**Formimidoylglutamate deiminase (hutF) in Pseudomonas aeruginosa [Q9HU77]**

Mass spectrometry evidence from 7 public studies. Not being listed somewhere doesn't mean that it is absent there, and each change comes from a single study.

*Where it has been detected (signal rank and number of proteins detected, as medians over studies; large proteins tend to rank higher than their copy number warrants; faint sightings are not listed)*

* cultured cells  no. 1500 of 3500 (6 studies, 810 to 2300)
* cultured cells (Pseudomonas aeruginosa with Pseudomonas phage phiKZ)  no. 1900 of 3300 (1 study)

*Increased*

* Pseudomonas aeruginosa PAO1 cells; 10 µM D3 vs DMSO: 1.6-fold (n=4)

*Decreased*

* Pseudomonas aeruginosa clinical isolate LESB58 grown in cation-adjusted Mueller-Hinton broth; piperacillin (4 h) vs untreated 4 h control: 1.7-fold (n=4)